**Bifunctional aspartokinase/homoserine dehydrogenase (thrA), Yersinia pestis**

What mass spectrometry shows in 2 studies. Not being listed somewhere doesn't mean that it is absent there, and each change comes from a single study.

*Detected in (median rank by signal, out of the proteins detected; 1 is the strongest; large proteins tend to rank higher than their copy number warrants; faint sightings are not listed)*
* cultured cells; rank 470 of 1600 (1 study)

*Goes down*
* hdfR deletion vs wild type, grown at 21 °C [Yersinia pestis KIM10+ grown in LB broth at 21 °C to mid-exponential phase]: 2× (n=5)
* hdfR deletion vs wild type, grown at 37 °C [Yersinia pestis KIM10+ grown in LB broth at 37 °C to mid-exponential phase]: 2.1× (n=5)